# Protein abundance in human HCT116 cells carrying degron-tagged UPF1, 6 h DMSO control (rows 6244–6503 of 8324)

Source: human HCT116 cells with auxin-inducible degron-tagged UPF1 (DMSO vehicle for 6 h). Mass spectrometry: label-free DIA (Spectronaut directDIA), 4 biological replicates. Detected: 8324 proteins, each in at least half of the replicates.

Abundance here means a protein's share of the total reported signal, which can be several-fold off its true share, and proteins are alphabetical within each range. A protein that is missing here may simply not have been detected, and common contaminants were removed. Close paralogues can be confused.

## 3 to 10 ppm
• AACS Acetoacetyl-CoA synthetase [Q86V21]
• AADAT Kynurenine/alpha-aminoadipate aminotransferase, mitochondrial [Q8N5Z0]
• ABHD5 1-acylglycerol-3-phosphate O-acyltransferase ABHD5 [Q8WTS1]
• ADCK1 AarF domain-containing protein kinase 1 [Q86TW2]
• AGGF1 Angiogenic factor with G patch and FHA domains 1 [Q8N302]
• AKTIP AKT-interacting protein [Q9H8T0]
• ALAD Delta-aminolevulinic acid dehydratase [P13716]
• ALKBH3 Alpha-ketoglutarate-dependent dioxygenase alkB homolog 3 [Q96Q83]
• ALS2 Alsin [Q96Q42]
• ANKRD11 Ankyrin repeat domain-containing protein 11 [Q6UB99]
• ANKRD39 Ankyrin repeat domain-containing protein 39 [Q53RE8]
• ANKRD46 Ankyrin repeat domain-containing protein 46 [Q86W74]
• ANKRD52 Serine/threonine-protein phosphatase 6 regulatory ankyrin repeat subunit C [Q8NB46]
• ANTKMT Adenine nucleotide translocase lysine N-methyltransferase [Q9BQD7]
• AP1AR AP-1 complex-associated regulatory protein [Q63HQ0]
• AP4S1 AP-4 complex subunit sigma-1 [Q9Y587]
• APBA3 Amyloid-beta A4 precursor protein-binding family A member 3 [O96018]
• ARHGAP35 Rho GTPase-activating protein 35 [Q9NRY4]
• ARHGAP39 Rho GTPase-activating protein 39 [Q9C0H5]
• ATF2 Cyclic AMP-dependent transcription factor ATF-2 [P15336]
• ATG12 Ubiquitin-like protein ATG12 [O94817]
• B4GALNT1 Beta-1,4 N-acetylgalactosaminyltransferase 1 [Q00973]
• BBC3 Bcl-2-binding component 3, isoforms 1/2 [Q9BXH1]
• BRD9 Bromodomain-containing protein 9 [Q9H8M2]
• BRIP1 Fanconi anemia group J protein [Q9BX63]
• BTBD1 BTB/POZ domain-containing protein 1 [Q9H0C5]
• C1GALT1C1 C1GALT1-specific chaperone 1 [Q96EU7]
• C1orf112 [C1orf112_NMDRHT00014828_67_2799_NMDRHT00]
• C1orf167 Uncharacterized protein C1orf167 [Q5SNV9]
• C2orf16 SPATA31 subfamily H member 1 [C9JG08]
• C3orf38 Uncharacterized protein C3orf38 [Q5JPI3]
• CAMSAP2 Calmodulin-regulated spectrin-associated protein 2 [Q08AD1]
• CCDC174 Coiled-coil domain-containing protein 174 [Q6PII3]
• CDAN1 Codanin-1 [Q8IWY9]
• CENPN Centromere protein N [Q96H22]
• CENPX Centromere protein X [A8MT69]
• CEP192 Centrosomal protein of 192 kDa [Q8TEP8]
• CHD5 Chromodomain-helicase-DNA-binding protein 5 [Q8TDI0]
• CHRNA5 Neuronal acetylcholine receptor subunit alpha-5 [P30532]
• CHST3 Carbohydrate sulfotransferase 3 [Q7LGC8]
• CMTM3 CKLF-like MARVEL transmembrane domain-containing protein 3 [Q96MX0]
• CNOT6 CCR4-NOT transcription complex subunit 6 [Q9ULM6]
• COA1 Cytochrome c oxidase assembly factor 1 homolog [Q9GZY4]
• COP1 E3 ubiquitin-protein ligase COP1 [Q8NHY2]
• CR2 Complement receptor type 2 [P20023]
• CRIM1 Cysteine-rich motor neuron 1 protein [Q9NZV1]
• CTC1 CST complex subunit CTC1 [Q2NKJ3]
• CTDNEP1 CTD nuclear envelope phosphatase 1 [O95476]
• CTDSP1 Carboxy-terminal domain RNA polymerase II polypeptide A small phosphatase 1 [Q9GZU7]
• CTNNA2 Catenin alpha-2 [P26232]
• DIAPH2 Protein diaphanous homolog 2 [O60879]
• DIP2A Disco-interacting protein 2 homolog A [Q14689]
• DMTN Dematin [Q08495]
• DNAH11 Dynein axonemal heavy chain 11 [Q96DT5]
• DOK1 Docking protein 1 [Q99704]
• DPH3 Diphthamide biosynthesis protein 3 [Q96FX2]
• DPH6 Diphthine--ammonia ligase [Q7L8W6]
• DPH7 Diphthine methyltransferase [Q9BTV6]
• DTL Denticleless protein homolog [Q9NZJ0]
• DTNBP1 Dysbindin [Q96EV8]
• DTX3L E3 ubiquitin-protein ligase DTX3L [Q8TDB6]
• DYM Dymeclin [Q7RTS9]
• EDEM2 ER degradation-enhancing alpha-mannosidase-like protein 2 [Q9BV94]
• EEF1AKMT4 EEF1A lysine methyltransferase 4 [P0DPD7]
• EEF2K Eukaryotic elongation factor 2 kinase [O00418]
• ENGASE Cytosolic endo-beta-N-acetylglucosaminidase [Q8NFI3]
• ENTPD6 Ectonucleoside triphosphate diphosphohydrolase 6 [O75354]
• EOGT EGF domain-specific O-linked N-acetylglucosamine transferase [Q5NDL2]
• EP300 Histone acetyltransferase p300 [Q09472]
• ESAM Endothelial cell-selective adhesion molecule [Q96AP7]
• ESCO2 N-acetyltransferase ESCO2 [Q56NI9]
• FAM118B Protein FAM118B [Q9BPY3]
• FAM126B Protein FAM126B [A0A804HIT6]
• FAM234A Protein FAM234A [Q9H0X4]
• FBRS Probable fibrosin-1 [Q9HAH7]
• FBXO6 F-box only protein 6 [Q9NRD1]
• FEM1A Protein fem-1 homolog A [Q9BSK4]
• FMNL2 Formin-like protein 2 [Q96PY5]
• FNBP1L Formin-binding protein 1-like [Q5T0N5]
• FOSB Protein FosB [P53539]
• FOXO3 Forkhead box protein O3 [O43524]
• FOXP4 Forkhead box protein P4 [Q8IVH2]
• G6PC3 Glucose-6-phosphatase 3 [Q9BUM1]
• GALNT5 Polypeptide N-acetylgalactosaminyltransferase 5 [Q7Z7M9]
• GCC2 GRIP and coiled-coil domain-containing protein 2 [Q8IWJ2]
• GDAP2 Ganglioside-induced differentiation-associated protein 2 [Q9NXN4]
• GGNBP2 Gametogenetin-binding protein 2 [Q9H3C7]
• GIGYF1 GRB10-interacting GYF protein 1 [O75420]
• GNPTG N-acetylglucosamine-1-phosphotransferase subunit gamma [Q9UJJ9]
• GPATCH1 G patch domain-containing protein 1 [Q9BRR8]
• GPCPD1 Glycerophosphocholine phosphodiesterase GPCPD1 [Q9NPB8]
• GPRIN3 G protein-regulated inducer of neurite outgrowth 3 [Q6ZVF9]
• GRAMD4 GRAM domain-containing protein 4 [Q6IC98]
• GRB7 Growth factor receptor-bound protein 7 [Q14451]
• HECTD3 E3 ubiquitin-protein ligase HECTD3 [Q5T447]
• HPS3 BLOC-2 complex member HPS3 [Q969F9]
• HS6ST2 Heparan-sulfate 6-O-sulfotransferase 2 [Q96MM7]
• IAH1 Isoamyl acetate-hydrolyzing esterase 1 homolog [Q2TAA2]
• ICOSLG ICOS ligand [O75144]
• IL27RA Interleukin-27 receptor subunit alpha [Q6UWB1]
• IMPA2 Inositol monophosphatase 2 [O14732]
• INPP4B Inositol polyphosphate 4-phosphatase type II [O15327]
• IRF6 Interferon regulatory factor 6 [O14896]
• KDM1B Lysine-specific histone demethylase 2 [Q8NB78]
• KDM5C Lysine-specific demethylase 5C [P41229]
• KIDINS220 Kinase D-interacting substrate of 220 kDa [Q9ULH0]
• KIF3B Kinesin-like protein KIF3B [O15066]
• KLHL11 Kelch-like protein 11 [Q9NVR0]
• KMT2D Histone-lysine N-methyltransferase 2D [O14686]
• KPNA2P1 [KPNA2P1_NMDRHT00299840_139_459_NMDRHT002]
• LAPTM4B Lysosomal-associated transmembrane protein 4B [Q86VI4]
• LARP6 La-related protein 6 [Q9BRS8]
• LDB1 LIM domain-binding protein 1 [Q86U70]
• LDHBP2 [LDHBP2_NMDRHT00397834_175_420_NMDRHT0039]
• LIPT2 Octanoyl-[acyl-carrier-protein]:protein N-octanoyltransferase LIPT2, mitochondrial [A6NK58]
• LMBR1 Limb region 1 protein homolog [Q8WVP7]
• LPGAT1 Acyl-CoA:lysophosphatidylglycerol acyltransferase 1 [Q92604]
• LRCH4 Leucine-rich repeat and calponin homology domain-containing protein 4 [O75427]
• MAPKAP1 Target of rapamycin complex 2 subunit MAPKAP1 [Q9BPZ7]
• MBIP MAP3K12-binding inhibitory protein 1 [Q9NS73]
• MBLAC2 Acyl-coenzyme A thioesterase MBLAC2 [Q68D91]
• MCC Colorectal mutant cancer protein [P23508]
• MELK Maternal embryonic leucine zipper kinase [Q14680]
• METTL26 Methyltransferase-like 26 [Q96S19]
• METTL5 rRNA N(6)-adenosine-methyltransferase METTL5 [Q9NRN9]
• MFSD1 Lysosomal dipeptide transporter MFSD1 [Q9H3U5]
• MIB1 E3 ubiquitin-protein ligase MIB1 [Q86YT6]
• MICAL3 [F-actin]-monooxygenase MICAL3 [Q7RTP6]
• MID1IP1 Mid1-interacting protein 1 [Q9NPA3]
• MLPH Melanophilin [Q9BV36]
• MMACHC Cyanocobalamin reductase / alkylcobalamin dealkylase [Q9Y4U1]
• MSRA Mitochondrial peptide methionine sulfoxide reductase [Q9UJ68]
• MTMR12 Myotubularin-related protein 12 [Q9C0I1]
• NAXD ATP-dependent (S)-NAD(P)H-hydrate dehydratase [Q8IW45]
• NCOA2 Nuclear receptor coactivator 2 [Q15596]
• NECTIN1 Nectin-1 [Q15223]
• NEK6 Serine/threonine-protein kinase Nek6 [Q9HC98]
• NEK7 Serine/threonine-protein kinase Nek7 [Q8TDX7]
• NSUN3 tRNA (cytosine(34)-C(5))-methyltransferase, mitochondrial [Q9H649]
• NTAQ1 Protein N-terminal glutamine amidohydrolase [Q96HA8]
• OBSCN Obscurin [Q5VST9]
• ONECUT3 One cut domain family member 3 [O60422]
• OSBPL6 Oxysterol-binding protein-related protein 6 [Q9BZF3]
• OTUD5 OTU domain-containing protein 5 [Q96G74]
• OXLD1 Oxidoreductase-like domain-containing protein 1 [Q5BKU9]
• PACC1 Proton-activated chloride channel [Q9H813]
• PCIF1 mRNA (2'-O-methyladenosine-N(6)-)-methyltransferase [Q9H4Z3]
• PCNX3 Pecanex-like protein 3 [Q9H6A9]
• PDCD7 Programmed cell death protein 7 [Q8N8D1]
• PDSS1 All trans-polyprenyl-diphosphate synthase PDSS1 [Q5T2R2]
• PDZD11 PDZ domain-containing protein 11 [Q5EBL8]
• PEX1 Peroxisomal ATPase PEX1 [O43933]
• PEX10 Peroxisome biogenesis factor 10 [O60683]
• PEX6 Peroxisomal ATPase PEX6 [Q13608]
• PHF1 PHD finger protein 1 [O43189]
• PHF2 Lysine-specific demethylase PHF2 [O75151]
• PIDD1 [PIDD1_NMDRHT00059550_135_647_NMDRHT00059]
• PIK3AP1 Phosphoinositide 3-kinase adapter protein 1 [Q6ZUJ8]
• PIK3CB Phosphatidylinositol 4,5-bisphosphate 3-kinase catalytic subunit beta isoform [P42338]
• PLA2G12A Group XIIA secretory phospholipase A2 [Q9BZM1]
• POGK Pogo transposable element with KRAB domain [Q9P215]
• POLN DNA polymerase nu [Q7Z5Q5]
• POLR2M DNA-directed RNA polymerase II subunit GRINL1A [P0CAP2]
• POM121B Putative nuclear envelope pore membrane protein POM 121B [A6NF01]
• PPP1R11 E3 ubiquitin-protein ligase PPP1R11 [O60927]
• PPP2R3A Serine/threonine-protein phosphatase 2A regulatory subunit B'' subunit alpha [Q06190]
• PPP2R5A Serine/threonine-protein phosphatase 2A 56 kDa regulatory subunit alpha isoform [Q15172]
• PRAME Melanoma antigen preferentially expressed in tumors [P78395]
• PRR12 Proline-rich protein 12 [Q9ULL5]
• PRR5 Proline-rich protein 5 [P85299]
• PRXL2B Prostamide/prostaglandin F synthase [Q8TBF2]
• PTAR1 Protein prenyltransferase alpha subunit repeat-containing protein 1 [Q7Z6K3]
• PTPRE Receptor-type tyrosine-protein phosphatase epsilon [P23469]
• PYROXD1 Pyridine nucleotide-disulfide oxidoreductase domain-containing protein 1 [Q8WU10]
• RAD9A Cell cycle checkpoint control protein RAD9A [Q99638]
• RALGAPB Ral GTPase-activating protein subunit beta [Q86X10]
• RBL1 Retinoblastoma-like protein 1 [P28749]
• RFX5 DNA-binding protein RFX5 [P48382]
• RHOBTB3 Rho-related BTB domain-containing protein 3 [O94955]
• RIC1 Guanine nucleotide exchange factor subunit RIC1 [Q4ADV7]
• RIMOC1 RAB7A-interacting MON1-CCZ1 complex subunit 1 [A6NDU8]
• RINL Ras and Rab interactor-like protein [Q6ZS11]
• RNF141 RING finger protein 141 [Q8WVD5]
• RSAD1 Radical S-adenosyl methionine domain-containing protein 1, mitochondrial [Q9HA92]
• RTN4R Reticulon-4 receptor [Q9BZR6]
• SASS6 Spindle assembly abnormal protein 6 homolog [Q6UVJ0]
• SC5D Lathosterol oxidase [O75845]
• SEC14L4 SEC14-like protein 4 [Q9UDX3]
• SECISBP2L Selenocysteine insertion sequence-binding protein 2-like [Q93073]
• SENP2 Sentrin-specific protease 2 [Q9HC62]
• SFMBT1 Scm-like with four MBT domains protein 1 [Q9UHJ3]
• SGO2 Shugoshin 2 [Q562F6]
• SLC25A16 Solute carrier family 25 member 16 [P16260]
• SLC25A33 Solute carrier family 25 member 33 [Q9BSK2]
• SLC30A5 Proton-coupled zinc antiporter SLC30A5 [Q8TAD4]
• SLC35A1 CMP-sialic acid transporter [P78382]
• SLC35D2 Nucleotide sugar transporter SLC35D2 [Q76EJ3]
• SLC38A9 Neutral amino acid transporter 9 [Q8NBW4]
• SLC6A6 Sodium- and chloride-dependent taurine transporter [P31641]
• SLFN14 Protein SLFN14 [P0C7P3]
• SNAPC2 snRNA-activating protein complex subunit 2 [Q13487]
• SOGA1 [SOGA1_NMDRHT00249770_248_5230_NMDRHT0024]
• SPATA33 Spermatogenesis-associated protein 33 [Q96N06]
• SPRED1 Sprouty-related, EVH1 domain-containing protein 1 [Q7Z699]
• SPRYD4 SPRY domain-containing protein 4 [Q8WW59]
• SRD5A3 Polyprenal reductase [Q9H8P0]
• SREBF2 Sterol regulatory element-binding protein 2 [Q12772]
• STARD7 StAR-related lipid transfer protein 7, mitochondrial [Q9NQZ5]
• STK35 Serine/threonine-protein kinase 35 [Q8TDR2]
• STK38 Serine/threonine-protein kinase 38 [Q15208]
• SUV39H1 Histone-lysine N-methyltransferase SUV39H1 [O43463]
• SYNE4 Nesprin-4 [Q8N205]
• TAF1D TATA box-binding protein-associated factor RNA polymerase I subunit D [Q9H5J8]
• TAGLN Transgelin [Q01995]
• TBC1D1 TBC1 domain family member 1 [Q86TI0]
• TDRD7 Tudor domain-containing protein 7 [Q8NHU6]
• TET3 Methylcytosine dioxygenase TET3 [O43151]
• TFAP2E Transcription factor AP-2-epsilon [Q6VUC0]
• TINAGL1 Tubulointerstitial nephritis antigen-like [Q9GZM7]
• TLCD4 TLC domain-containing protein 4 [Q96MV1]
• TMEM242 Transmembrane protein 242 [Q9NWH2]
• TMOD2 Tropomodulin-2 [Q9NZR1]
• TNFRSF18 Tumor necrosis factor receptor superfamily member 18 [Q9Y5U5]
• TNFRSF6B Tumor necrosis factor receptor superfamily member 6B [O95407]
• TOGARAM1 TOG array regulator of axonemal microtubules protein 1 [Q9Y4F4]
• TRAF6 TNF receptor-associated factor 6 [Q9Y4K3]
• TRAPPC11 Trafficking protein particle complex subunit 11 [Q7Z392]
• TRAPPC8 Trafficking protein particle complex subunit 8 [Q9Y2L5]
• TTC14 Tetratricopeptide repeat protein 14 [Q96N46]
• TTLL4 Tubulin monoglutamylase TTLL4 [Q14679]
• TTPAL Alpha-tocopherol transfer protein-like [Q9BTX7]
• UBE2F NEDD8-conjugating enzyme UBE2F [Q969M7]
• UBTD1 Ubiquitin domain-containing protein 1 [Q9HAC8]
• USP47 Ubiquitin carboxyl-terminal hydrolase 47 [Q96K76]
• WDR13 WD repeat-containing protein 13 [Q9H1Z4]
• WDR7 WD repeat-containing protein 7 [Q9Y4E6]
• WDR91 WD repeat-containing protein 91 [A4D1P6]
• WDSUB1 WD repeat, SAM and U-box domain-containing protein 1 [Q8N9V3]
• WWC1 Protein KIBRA [Q8IX03]
• YIPF1 Protein YIPF1 [Q9Y548]
• ZBTB20 Zinc finger and BTB domain-containing protein 20 [Q9HC78]
• ZC3HAV1L Zinc finger CCCH-type antiviral protein 1-like [Q96H79]
• ZC4H2 Zinc finger C4H2 domain-containing protein [Q9NQZ6]
• ZCCHC7 Zinc finger CCHC domain-containing protein 7 [Q8N3Z6]
• ZDHHC12 Palmitoyltransferase ZDHHC12 [Q96GR4]
• ZDHHC3 Palmitoyltransferase ZDHHC3 [Q9NYG2]
• ZFAND2B AN1-type zinc finger protein 2B [Q8WV99]
• ZFX Zinc finger X-chromosomal protein [P17010]
• ZNF143 Zinc finger protein 143 [P52747]
• ZNF330 Zinc finger protein 330 [Q9Y3S2]
• ZNF440 Zinc finger protein 440 [Q8IYI8]
• ZNF451 E3 SUMO-protein ligase ZNF451 [Q9Y4E5]
• ZNF460 Zinc finger protein 460 [Q14592]
• ZNF600 Zinc finger protein 600 [Q6ZNG1]
• ZNF629 Zinc finger protein 629 [Q9UEG4]
• ZNF655 Zinc finger protein 655 [Q8N720]
• ZNF692 Zinc finger protein 692 [Q9BU19]
• ZNF768 Zinc finger protein 768 [Q9H5H4]
• ZWILCH Protein zwilch homolog [Q9H900]
• ZXDC Zinc finger protein ZXDC [Q2QGD7]